== MMP14 (Matrix metallopeptidase 14) in Equus caballus ==

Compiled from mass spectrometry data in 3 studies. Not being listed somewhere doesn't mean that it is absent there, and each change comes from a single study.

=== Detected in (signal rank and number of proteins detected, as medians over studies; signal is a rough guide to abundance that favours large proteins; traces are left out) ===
• myofibroblasts  rank 75 of 3200 (1 study)
• articular cartilage  rank 1000 of 3000 (1 study)
• common digital extensor tendon  rank 1400 of 3800 (1 study)
• superficial digital flexor tendon  rank 1600 of 4600 (1 study)
• deep digital flexor tendon  rank 1700 of 3900 (1 study)

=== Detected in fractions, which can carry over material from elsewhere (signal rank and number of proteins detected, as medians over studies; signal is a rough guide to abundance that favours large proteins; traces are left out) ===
• co-culture, culture medium  rank 100 of 600 (1 study)
• myofibroblasts, culture medium  rank 130 of 610 (1 study)